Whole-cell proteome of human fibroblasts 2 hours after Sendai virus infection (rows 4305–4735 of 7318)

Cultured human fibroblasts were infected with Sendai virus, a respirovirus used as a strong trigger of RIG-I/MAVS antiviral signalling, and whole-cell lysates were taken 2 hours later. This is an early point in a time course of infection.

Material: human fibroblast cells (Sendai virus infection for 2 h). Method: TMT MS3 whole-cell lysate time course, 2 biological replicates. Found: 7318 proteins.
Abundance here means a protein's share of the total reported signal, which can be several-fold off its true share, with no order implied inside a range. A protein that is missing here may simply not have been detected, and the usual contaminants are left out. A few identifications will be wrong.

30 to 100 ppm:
  AASS
  ABL1
  ACAT2
  ACBD6
  ACP1
  ACP2
  ACTR1B
  ACVR1
  ADGRA2
  ADSS1
  AGPAT1
  AKT1S1
  ALS2
  AMOTL1
  ANKRD11
  ANKRD40
  AP1S1
  AP4E1
  ARFIP2
  ARHGEF10L
  ASPM
  ASXL2
  ATF6
  ATG3
  ATP8B3
  AZI2
  BAD
  BAP1
  BLOC1S1
  BNIP1
  BORCS6
  BRPF1
  C14orf119
  C1orf122
  C1orf52
  C3
  C5orf22
  CALCOCO1
  CALHM5
  CARD8
  CASKIN2
  CASP6
  CCDC12
  CCNB1
  CCNT1
  CCZ1B
  CDC123
  CDC23
  CDK6
  CELF2
  CENPH
  CENPN
  CEP135
  CEP192
  CEP89
  CFAP36
  CFAP97
  CHPF2
  CHRM2
  CHTOP
  CISD2
  CLEC11A
  CLMP
  CLN5
  CNOT9
  CNPY2
  CNPY4
  COA3
  COMMD8
  COPRS
  CORO1A
  CPQ
  CRELD1
  CROT
  CRTC2
  CTBS
  CTNNAL1
  CTSL
  CUEDC1
  CUL7
  CYC1
  CYP2U1
  DCAF8
  DCP1A
  DCTN6
  DCUN1D5
  DCXR
  DDX19A
  DDX60
  DHCR7
  DIP2A
  DIPK1A
  DKK1
  DMXL1
  DNAJA3
  DNAJC16
  DNAJC17
  DPH2
  DPM1
  DTNBP1
  DUS3L
  DYNC2H1
  ECI1
  ECT2
  ELL2
  ELMO1
  ENOSF1
  ENY2
  EPHB4
  EPN2
  EXOSC5
  EXOSC6
  FAM107B
  FAR1
  FBXL20
  FDXR
  FEM1B
  FIGNL1
  FKBP2
  FKRP
  FLYWCH2
  FMNL1
  FNTB
  FOSL1
  FPGS
  FRA10AC1
  FSD1
  FTL
  FZD7
  GAA
  GALNT4
  GAS2L1
  GBP3
  GFM2
  GGPS1
  GID8
  GINS3
  GLA
  GNG2
  GOLPH3L
  GORAB
  GPR176
  GPS2
  GPSM2
  GRAMD1A
  GTPBP2
  HACD3
  HAUS3
  HCCS
  HDAC7
  HDGFL3
  HEATR6
  HEXIM1
  HGH1
  HINT2
  HMCES
  HMGN2
  HMGN4
  HPS5
  HSPA13
  HTRA1
  IFT172
  IFT27
  IFT74
  IGFBP4
  IKBKE
  IMP3
  INPP1
  INPP4A
  IREB2
  JAM3
  JMJD1C
  JUND
  KANSL3
  KAT8
  KATNB1
  KCTD10
  KGD4
  LAYN
  LDAH
  LENG8
  LIMD2
  LLPH
  LMF2
  LONP2
  LPCAT4
  LPGAT1
  LPIN1
  LRCH2
  LRCH4
  LRP10
  LRRC8C
  LSM14B
  LSM8
  LTBR
  MACROH2A2
  MAFF
  MAGI1
  MAN1A2
  MAP4K3
  MAPKAP1
  MAST4
  MBIP
  MCM8
  MCRIP1
  MCRS1
  MDP1
  MED18
  METTL26
  MGME1
  MGST1
  MIF
  MOB2
  MOB4
  MRPL2
  MRPL22
  MRPL38
  MRPL4
  MRPL40
  MRPL53
  MRPL58
  MRPS10
  MRPS11
  MRPS23
  MRPS26
  MTCH1
  MTG1
  MTIF3
  MTM1
  MTMR3
  MTPAP
  NDEL1
  NDUFA11
  NDUFA3
  NDUFB8
  NDUFS4
  NDUFS5
  NECTIN2
  NFKBIB
  NGDN
  NHP2
  NHSL1
  NIPSNAP1
  NOP53
  NPM3
  NRBF2
  NUBP1
  OCC1
  ORC1
  OSBPL1A
  OSBPL2
  OSGEP
  OTUD6B
  OXA1L
  PAAT
  PAM
  PANX1
  PARP12
  PDP1
  PGAM5
  PGGT1B
  PIK3CD
  PITHD1
  PKIG
  PLCH1
  PLD1
  PLEKHF2
  PLK1
  PNPO
  POLA2
  POLB
  POLR3C
  POMP
  PPFIBP2
  PPP1R3D
  PPP2R2D
  PPP4C
  PRKCB
  PRKRIP1
  PRPF18
  PRPS1
  PTGR2
  PTGR3
  PTRH2
  PUDP
  PUM3
  PXK
  R3HDM1
  RAB13
  RAB24
  RAB30
  RAB4B
  RAB8A
  RAB9A
  RAD54L2
  RANBP9
  RBM34
  RBPJ
  RBX1
  RCC1L
  RIMOC1
  RMND5A
  RNF123
  RPUSD4
  RRP7A
  RRP8
  RSRC2
  RUSF1
  RXRB
  S100A16
  SAAL1
  SAP130
  SAR1B
  SCLT1
  SCO2
  SDSL
  SELENON
  SEMA3B
  SENP3
  SESTD1
  SF3B4
  SFN
  SGO2
  SGPP1
  SHARPIN
  SHFL
  SIAE
  SIN3B
  SIRPA
  SKA1
  SLC12A9
  SLC16A1
  SLC16A7
  SLC20A2
  SLC2A10
  SLC2A3
  SLC30A6
  SLC33A1
  SMAD3
  SMAD5
  SMARCD1
  SMG7
  SMPD4
  SMYD3
  SMYD5
  SOAT1
  SOD2
  SPC25
  SPIRE1
  SPPL2A
  SPRYD3
  SPRYD7
  STON1
  SUDS3
  SUPV3L1
  SYDE1
  SYNJ2BP
  TAB2
  TAF4
  TAF6
  TAF9
  TAPBP
  TATDN3
  TBPL2
  TBRG4
  TCEA2
  TDP1
  TDRD3
  TENM2
  TGFB1
  THOC6
  TIMM10
  TIMM8A
  TIMP2
  TINF2
  TJAP1
  TLK1
  TM9SF1
  TMEM115
  TMEM126A
  TONSL
  TOP3B
  TOR3A
  TOX4
  TPRN
  TRA2A
  TRIM38
  TRIR
  TRPS1
  TSC22D1
  TSC22D2
  TSC22D3
  TTC13
  TTC5
  TTL
  TTYH3
  TUBGCP4
  UBA52
  UBE2G1
  UBE3B
  UBL5
  UBL7
  UBQLN1
  UFSP2
  UHRF2
  UPF3A
  URB2
  USF1
  USP28
  VCAN
  VEGFC
  VPS26C
  WBP2
  WDFY3
  WDR48
  WDR59
  WDR6
  WDSUB1
  WNT5B
  WWC3
  XPNPEP3
  YEATS2
  ZBTB1
  ZC3H12C
  ZC3HAV1L
  ZGPAT
  ZHX2
  ZHX3
  ZMAT2
  ZNF207
  ZNRD2